## Rattus norvegicus Tardbp – TAR DNA-binding protein 43 [I6L9G6]

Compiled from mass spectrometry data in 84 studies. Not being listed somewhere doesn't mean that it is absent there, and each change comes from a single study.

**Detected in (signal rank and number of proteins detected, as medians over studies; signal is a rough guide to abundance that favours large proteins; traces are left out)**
R28 cells: #150 of 4200 (1 study)
ovary: #120 of 2400 (1 study)
heart primordium: #270 of 7200 (1 study)
RCS cells: #210 of 3400 (1 study)
INS-1 cells: #260 of 5000 (1 study)
cortical neurons: #230 of 3300 (2 studies, 190 to 280)
primitive heart tube: #350 of 7100 (1 study)
thymus: #260 of 3800 (1 study)
NR8383 cells: #350 of 6000 (1 study)
atrial cardiomyocytes: #320 of 4400 (1 study)
bone marrow mesenchymal stromal cells: #480 of 7300 (1 study)
testis: #430 of 4400 (2 studies, 380 to 490)
oligodendrocyte precursor cells: #390 of 3400 (1 study)
lung: #590 of 7600 (2 studies, 460 to 710)
cultured neuronal cells: #550 of 6300 (1 study)
INS-1E cells: #690 of 6300 (2 studies, 520 to 860)
submandibular gland: #600 of 4700 (1 study)
trigeminal ganglion: #650 of 4800 (1 study)
astrocytes: #450 of 2200 (2 studies, 380 to 520)
kidney tubules: #760 of 5900 (1 study)
cerebellum molecular layer: #700 of 5100 (1 study)
C6 cells: #280 of 770 (1 study)
cardiac fibroblasts: #540 of 2800 (1 study)
glomerulus: #840 of 6200 (1 study)
visual cortex: #470 of 1900 (1 study)
medial prefrontal cortex: #720 of 4500 (1 study)
PC12 cells: #670 of 3700 (2 studies, 300 to 1000)
cochlea: #500 of 2000 (1 study)
cardiomyocytes: #700 of 4000 (3 studies, 560 to 800)
colon: #490 of 1800 (1 study)
neurointermediate lobe of pituitary: #1000 of 7400 (2 studies, 920 to 1100)
brain: #710 of 3600 (4 studies, 640 to 990)
cardiomyocyte-neuron co-culture: #600 of 2500 (1 study)
kidney: #970 of 6200 (4 studies, 820 to 1800)
medial amygdala: #840 of 4500 (1 study)
cerebellar white matter: #910 of 4900 (1 study)
right atrium: #1000 of 5700 (1 study)
nucleus accumbens: #1000 of 5900 (2 studies, 880 to 1200)
spinal dorsal horn: #590 of 1700 (1 study)
right ventricle: #1100 of 5300 (1 study)
left atrium: #1100 of 5600 (1 study)
left ventricle: #1100 of 5400 (1 study)
hippocampus: #1000 of 4600 (8 studies, middle half 990 to 1200)
bronchoalveolar lavage fluid: #520 of 1100 (1 study)
heart: #1100 of 4400 (7 studies, 640 to 1700)
heart left ventricle: #1000 of 3300 (3 studies, 970 to 1200)
biotube graft: #710 of 1600 (1 study)
blood: #670 of 1400 (1 study)
skeletal muscle: #1100 of 3400 (1 study)
spermatids: #1200 of 4200 (1 study)
liver: #1100 of 3500 (9 studies, middle half 950 to 1700)
spermatocytes: #1300 of 4300 (1 study)
ependymal cells: #660 of 1100 (1 study)
frontal cortex: #1500 of 5800 (2 studies, 1400 to 1600)
neocortex: #1200 of 3300 (1 study)
primary hepatocytes: #1000 of 2200 (1 study)
Sertoli cells: #1600 of 4400 (1 study)
spinal cord: #2700 of 6700 (2 studies, 1600 to 3700)

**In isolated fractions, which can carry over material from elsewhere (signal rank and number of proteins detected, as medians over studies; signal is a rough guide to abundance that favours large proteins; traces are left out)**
INS-1E cells, nucleus: #190 of 9300 (1 study)
INS-1E cells, membranes: #340 of 9300 (1 study)
liver, microsomes: #500 of 5400 (1 study)
L6 myoblasts, membranes: #600 of 6200 (1 study)
cardiomyocytes, membranes and myofilaments: #370 of 1500 (1 study)
juxtamedullary renal cortex, depleted of abundant proteins: #410 of 1500 (1 study)
outer renal cortex, depleted of abundant proteins: #420 of 1500 (1 study)
brain, synaptic vesicles: #930 of 3200 (1 study)

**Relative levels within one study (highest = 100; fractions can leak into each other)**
testis 100, lung 63, kidney 52, skeletal muscle 36
testis 100, brain 65, kidney 51, liver 39
fractions of INS-1E cells: nucleus 100, membranes 31, whole 19, cytoplasm 2

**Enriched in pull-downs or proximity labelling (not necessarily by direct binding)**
AKAP2 immunoprecipitation vs control IgG, in anti-AKAP2 immunoprecipitations from primary rat cardiac fibroblasts: quantified only in AKAP2 IP (n=3)
UV crosslinked vs non-crosslinked, untreated cells, in RNA-interactome-capture pull-downs from cultured neonatal rat cardiomyocytes: 3.9x (n=2)
UV crosslinked vs non-crosslinked, phenylephrine-treated cells, in RNA-interactome-capture pull-downs from cultured neonatal rat cardiomyocytes: 5.9x (n=2)

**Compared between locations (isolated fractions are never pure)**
brain vs liver, in Rattus norvegicus: 1.6x higher (n=3)
cytoplasm vs total lysate, in Rattus norvegicus INS-1E cells: 12x lower (n=3)
nucleus vs total lysate, in Rattus norvegicus INS-1E cells: 4.9x higher (n=3)
testis vs kidney, in Rattus norvegicus: 2x higher (n=4)
testis vs liver, in Rattus norvegicus: 2.5x higher (n=3)